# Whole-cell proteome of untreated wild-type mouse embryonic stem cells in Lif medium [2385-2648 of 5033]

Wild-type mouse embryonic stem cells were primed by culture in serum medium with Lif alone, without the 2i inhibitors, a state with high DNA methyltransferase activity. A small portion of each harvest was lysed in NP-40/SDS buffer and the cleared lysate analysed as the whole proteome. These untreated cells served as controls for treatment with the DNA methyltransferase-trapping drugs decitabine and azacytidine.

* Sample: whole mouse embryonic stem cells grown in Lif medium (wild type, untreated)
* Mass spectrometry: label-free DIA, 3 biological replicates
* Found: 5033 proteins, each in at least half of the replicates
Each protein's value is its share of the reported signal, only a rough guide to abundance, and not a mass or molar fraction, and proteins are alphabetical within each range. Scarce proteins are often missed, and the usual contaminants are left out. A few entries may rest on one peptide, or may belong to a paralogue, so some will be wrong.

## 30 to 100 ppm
* 4930447C04Rik, RIKEN cDNA 4930447C04 gene
* A430005L14Rik, RIKEN cDNA A430005L14 gene
* Abca12, Glucosylceramide transporter ABCA12
* Abcb1b, ATP-dependent translocase ABCB1
* Acaa1a, 3-ketoacyl-CoA thiolase A, peroxisomal
* Aco1, Cytoplasmic aconitate hydratase
* Acsf2, Medium-chain acyl-CoA ligase ACSF2, mitochondrial
* Adat3, Probable inactive tRNA-specific adenosine deaminase-like protein 3
* Adprh, ADP-ribosylhydrolase ARH1
* Adrm1, Proteasomal ubiquitin receptor ADRM1
* Aen, Apoptosis-enhancing nuclease
* Anks1a, Ankyrin repeat and SAM domain-containing protein 1A
* Anxa1, Annexin A1
* Ap1s2, AP-1 complex subunit sigma-2
* Arl3, ADP-ribosylation factor-like protein 3
* Arl6, ADP-ribosylation factor-like protein 6
* Ascc3, Activating signal cointegrator 1 complex subunit 3
* Atad2, ATPase family AAA domain-containing protein 2
* Atp2b1, Plasma membrane calcium-transporting ATPase 1
* Atp6v0a1, V-type proton ATPase 116 kDa subunit a 1
* Atp6v1f, V-type proton ATPase subunit F
* Bcam, Basal cell adhesion molecule
* Bckdk, Branched-chain alpha-ketoacid dehydrogenase kinase
* Bms1, BMS1 homolog, ribosome assembly protein (Yeast)
* Bri3bp, BRI3-binding protein
* Brox, BRO1 domain-containing protein BROX
* Cactin, Splicing factor Cactin
* Carmil1, F-actin-uncapping protein LRRC16A
* Cbl, E3 ubiquitin-protein ligase CBL
* Cbx7, Chromobox protein homolog 7
* Ccar2, Cell cycle and apoptosis regulator protein 2
* Cdc20, Cell division cycle protein 20 homolog
* Cdh1, Cadherin-1
* Cenpu, Centromere protein U
* Cers2, Ceramide synthase 2
* Cip2a, Protein CIP2A
* Cit, Citron Rho-interacting kinase
* Clpp, ATP-dependent Clp protease proteolytic subunit, mitochondrial
* Clspn, Claspin
* Cnot3, CCR4-NOT transcription complex subunit 3
* Cog4, Conserved oligomeric Golgi complex subunit 4
* Cog8, Conserved oligomeric Golgi complex subunit 8
* Commd2, COMM domain-containing protein 2
* Comtd1, Catechol O-methyltransferase domain-containing protein 1
* Csnk2b, Casein kinase II subunit beta
* Ctnnbl1, Beta-catenin-like protein 1
* Ctsb, Cathepsin B
* Ctu2, Cytoplasmic tRNA 2-thiolation protein 2
* Cyb5a, Cytochrome b5
* Dazap1, DAZ-associated protein 1
* Dbi, Acyl-CoA-binding protein
* Dctd, Deoxycytidylate deaminase
* Dcun1d5, DCN1-like protein 5
* Ddt, D-dopachrome decarboxylase
* Ddx41, Probable ATP-dependent RNA helicase DDX41
* Decr1, 2,4-dienoyl-CoA reductase [(3E)-enoyl-CoA-producing], mitochondrial
* Derl1, Derlin-1
* Dhx16, Pre-mRNA-splicing factor ATP-dependent RNA helicase DHX16
* Dnajc11, DnaJ homolog subfamily C member 11
* Dnajc9, DnaJ homolog subfamily C member 9
* Dock5, Dedicator of cytokinesis protein 5
* Dph5, Diphthine methyl ester synthase
* Dpm3, Dolichol-phosphate mannosyltransferase subunit 3
* Dynll1/Dynll2, Dynein light chain 1, cytoplasmic
* Eci2, Enoyl-CoA delta isomerase 2
* Ecpas, Proteasome adapter and scaffold protein ECM29
* Ehd4, EH domain-containing protein 4
* Eif2b5, Translation initiation factor eIF2B subunit epsilon
* Emc7, Endoplasmic reticulum membrane protein complex subunit 7
* Epb41, Protein 4.1
* Eps15l1, Epidermal growth factor receptor substrate 15-like 1
* Espl1, Separin
* Esrp1, Epithelial splicing regulatory protein 1
* Fam3c, Protein FAM3C
* Fbxw11, F-box/WD repeat-containing protein 11
* Fen1, Flap endonuclease 1
* Fignl1, Fidgetin-like protein 1
* Fkbp14, Peptidyl-prolyl cis-trans isomerase FKBP14
* Fmr1, Fragile X messenger ribonucleoprotein 1
* Gab1, GRB2-associated-binding protein 1
* Gatb, Glutamyl-tRNA(Gln) amidotransferase subunit B, mitochondrial
* Gatd3, Glutamine amidotransferase-like class 1 domain-containing protein 3, mitochondrial
* Gcdh, Glutaryl-CoA dehydrogenase, mitochondrial
* Gfm2, Ribosome-releasing factor 2, mitochondrial
* Ggct, Gamma-glutamylcyclotransferase
* Ghitm, Growth hormone-inducible transmembrane protein
* Gins1, DNA replication complex GINS protein PSF1
* Glo1, Lactoylglutathione lyase
* Glul, Glutamine synthetase
* Gmppa, Mannose-1-phosphate guanylyltransferase regulatory subunit alpha
* Golga3, Golgin subfamily A member 3
* Golga5, Golgin subfamily A member 5
* Gosr1, Golgi SNAP receptor complex member 1
* Gpt2, Alanine aminotransferase 2
* Gpx1, Glutathione peroxidase 1
* Grcc10, Protein C10
* Grwd1, Glutamate-rich WD repeat-containing protein 1
* Haus3, HAUS augmin-like complex subunit 3
* Haus4, HAUS augmin-like complex subunit 4
* Helb, DNA helicase B
* Hikeshi, Protein Hikeshi
* Hirip3, HIRA-interacting protein 3
* Hpdl, 4-hydroxyphenylpyruvate dioxygenase-like protein
* Htatsf1, 17S U2 SnRNP complex component HTATSF1
* Ilk, Scaffold protein ILK
* Imp3, U3 small nucleolar ribonucleoprotein protein IMP3
* Irf2bp1, Interferon regulatory factor 2-binding protein 1
* Isoc1, Isochorismatase domain-containing protein 1
* Itga6, Integrin alpha-6
* Kdm1a, Lysine-specific histone demethylase 1A
* Ktn1, Kinectin
* L3mbtl2, Lethal(3)malignant brain tumor-like protein 2
* Lig3, DNA ligase 3
* Map2k4, Dual specificity mitogen-activated protein kinase kinase 4
* Mapk14, Mitogen-activated protein kinase 14
* Mark3/Mark1, MAP/microtubule affinity-regulating kinase 3
* Mcat, Malonyl-CoA-acyl carrier protein transacylase, mitochondrial
* Mcl1, Induced myeloid leukemia cell differentiation protein Mcl-1 homolog
* Mdc1, Mediator of DNA damage checkpoint protein 1
* Med15, Mediator of RNA polymerase II transcription subunit 15
* Med17, Mediator of RNA polymerase II transcription subunit 17
* Med25, Mediator of RNA polymerase II transcription subunit 25
* Med27, Mediator of RNA polymerase II transcription subunit 27
* Med6, Mediator of RNA polymerase II transcription subunit 6
* Melk, Maternal embryonic leucine zipper kinase
* Mettl14, N(6)-adenosine-methyltransferase non-catalytic subunit METTL14
* Mlf2, Myeloid leukemia factor 2
* Mlh1, DNA mismatch repair protein Mlh1
* Mpst, 3-mercaptopyruvate sulfurtransferase
* Mrpl38, Large ribosomal subunit protein mL38
* Mrpl40, Large ribosomal subunit protein mL40
* Mrpl44, Large ribosomal subunit protein mL44
* Mrps22, Small ribosomal subunit protein mS22
* Mrps31, Small ribosomal subunit protein mS31
* Mtcl1, Microtubule cross-linking factor 1
* Mtco2, Cytochrome c oxidase subunit 2
* Mtmr7, Phosphatidylinositol-3-phosphate phosphatase MTMR7
* Mtor, Serine/threonine-protein kinase mTOR
* Naa40, N-alpha-acetyltransferase 40
* Nck1, SH2/SH3 adapter protein Nck1
* Ncor1, Nuclear receptor corepressor 1
* Ndufa11, NADH dehydrogenase [ubiquinone] 1 alpha subcomplex subunit 11
* Ndufb9, NADH dehydrogenase [ubiquinone] 1 beta subcomplex subunit 9
* Nefl, Neurofilament light polypeptide
* Nepro, Nucleolus and neural progenitor protein
* Nhp2, H/ACA ribonucleoprotein complex subunit 2
* Noc3l, Nucleolar complex protein 3 homolog
* Nrf1, Nuclear respiratory factor 1
* Nsun5, 28S rRNA (cytosine-C(5))-methyltransferase
* Ntmt1, N-terminal Xaa-Pro-Lys N-methyltransferase 1
* Nudt16l1, Tudor-interacting repair regulator protein
* Nup62, Nuclear pore glycoprotein p62
* Nusap1, Nucleolar and spindle-associated protein 1
* Ormdl3/Ormdl2, ORM1-like protein 3
* Pak4, Serine/threonine-protein kinase PAK 4
* Paxbp1, PAX3- and PAX7-binding protein 1
* Pdcl, Phosducin-like protein
* Pecr, Peroxisomal trans-2-enoyl-CoA reductase
* Pepd, Xaa-Pro dipeptidase
* Pet117, Protein PET117 homolog, mitochondrial
* Pfdn5, Prefoldin subunit 5
* Pfkm, ATP-dependent 6-phosphofructokinase, muscle type
* Pgm3, Phosphoacetylglucosamine mutase
* Phf5a, PHD finger-like domain-containing protein 5A
* Pias2, E3 SUMO-protein ligase PIAS2
* Pigk, GPI-anchor transamidase
* Pigu, GPI-anchor transamidase component PIGU
* Pik3r4, Phosphoinositide 3-kinase regulatory subunit 4
* Pkn2, Serine/threonine-protein kinase N2
* Plpbp, Pyridoxal phosphate homeostasis protein
* Pnma6e, PNMA family member 6E
* Poglut1, Protein O-glucosyltransferase 1
* Pold2, DNA polymerase delta subunit 2
* Ppa2, Inorganic pyrophosphatase 2, mitochondrial
* Ppan, Suppressor of SWI4 1 homolog
* Ppif, Peptidyl-prolyl cis-trans isomerase F, mitochondrial
* Ppm1b, Protein phosphatase 1B
* Ppp2r2d, Serine/threonine-protein phosphatase 2A 55 kDa regulatory subunit B delta isoform
* Praf2, PRA1 family protein 2
* Prkaa1, 5'-AMP-activated protein kinase catalytic subunit alpha-1
* Proser1, Proline and serine-rich protein 1
* Prrc2a, Protein PRRC2A
* Ptpn1, Tyrosine-protein phosphatase non-receptor type 1
* Ptpn11, Tyrosine-protein phosphatase non-receptor type 11
* Pygb, Glycogen phosphorylase, brain form
* Q3U6N9, UPF0488 protein C8orf33 homolog
* Rab3gap2, Rab3 GTPase-activating protein non-catalytic subunit
* Rad21, Double-strand-break repair protein rad21 homolog
* Rbbp5, Retinoblastoma-binding protein 5
* Rbm24/Rbm38, RNA-binding protein 24
* Rbm7, RNA-binding protein 7
* Rbpj, Recombining binding protein suppressor of hairless
* Rdh11, Retinol dehydrogenase 11
* Rprd2, Regulation of nuclear pre-mRNA domain-containing protein 2
* Rps6ka3, Ribosomal protein S6 kinase alpha-3
* Rrp15, RRP15-like protein
* Rsf1, Remodeling and spacing factor 1
* Rtf2, Replication termination factor 2
* Rtn3, Reticulon-3
* Scarb2, Lysosome membrane protein 2
* Sde2, Splicing regulator SDE2
* Sdf2l1, Stromal cell-derived factor 2-like protein 1
* Sec23a, Protein transport protein Sec23A
* Sec24c, SEC24 homolog C, COPII coat complex component
* Serpinb2, Plasminogen activator inhibitor 2, macrophage
* Sfr1, Swi5-dependent recombination DNA repair protein 1 homolog
* Shq1, Protein SHQ1 homolog
* Sirt1, NAD-dependent protein deacetylase sirtuin-1
* Ska3, SKA complex subunit 3
* Skic2, Superkiller complex protein 2
* Slc25a22, Mitochondrial glutamate carrier 1
* Slc25a33, Solute carrier family 25 member 33
* Slc7a6os, Probable RNA polymerase II nuclear localization protein SLC7A6OS
* Smad2, Mothers against decapentaplegic homolog 2
* Smarce1, SWI/SNF-related matrix-associated actin-dependent regulator of chromatin subfamily E member 1
* Snrnp27, U4/U6.U5 small nuclear ribonucleoprotein 27 kDa protein
* Spg21, Maspardin
* Stat3, Signal transducer and activator of transcription 3
* Stk38, Serine/threonine-protein kinase 38
* Stom, Stomatin
* Stxbp2, Syntaxin-binding protein 2
* Supv3l1, ATP-dependent RNA helicase SUPV3L1, mitochondrial
* Sympk, Symplekin
* Tbc1d15, TBC1 domain family member 15
* Tbcc, Tubulin-specific chaperone C
* Tbl1x, F-box-like/WD repeat-containing protein TBL1X
* Tdrd7, Tudor domain-containing protein 7
* Thoc5, THO complex subunit 5 homolog
* Timeless, Protein timeless homolog
* Timm44, Mitochondrial import inner membrane translocase subunit TIM44
* Tiprl, TIP41-like protein
* Tmed7, Transmembrane emp24 domain-containing protein 7
* Tmem160, Transmembrane protein 160
* Tmem97, Sigma intracellular receptor 2
* Tmx1, Thioredoxin-related transmembrane protein 1
* Togaram1, TOG array regulator of axonemal microtubules protein 1
* Trmt13, tRNA:m(4)X modification enzyme TRM13 homolog
* Trmt6, tRNA (adenine(58)-N(1))-methyltransferase non-catalytic subunit TRM6
* Trrap, Transformation/transcription domain-associated protein
* Ttc5, Tetratricopeptide repeat protein 5
* Ubqln4, Ubiquilin-4
* Vac14, Protein VAC14 homolog
* Vamp2, Vesicle-associated membrane protein 2
* Vasp, Vasodilator-stimulated phosphoprotein
* Vps4a, Vacuolar protein sorting-associated protein 4A
* Vta1, Vacuolar protein sorting-associated protein VTA1 homolog
* Washc5, WASH complex subunit 5
* Wdhd1, WD repeat and HMG-box DNA-binding protein 1
* Wdr45b, WD repeat domain phosphoinositide-interacting protein 3
* Wdr48, WD repeat-containing protein 48
* Wdr5, WD repeat-containing protein 5
* Wtap, Pre-mRNA-splicing regulator WTAP
* Wwp2, NEDD4-like E3 ubiquitin-protein ligase WWP2
* Xab2, Pre-mRNA-splicing factor SYF1
* Yes1, Tyrosine-protein kinase Yes
* Ythdf2, YTH domain-containing family protein 2
* Zc2hc1a, Zinc finger C2HC domain-containing protein 1A
* Zc3h14, Zinc finger CCCH domain-containing protein 14
* Zfp57, Zinc finger protein 57
* Zfp936, Zinc finger protein 936
* Zmym1, Zinc finger, MYM domain containing 1
* Zmym4, Zinc finger MYM-type protein 4
* Znf598, E3 ubiquitin-protein ligase ZNF598
* Zng1, Zinc-regulated GTPase metalloprotein activator 1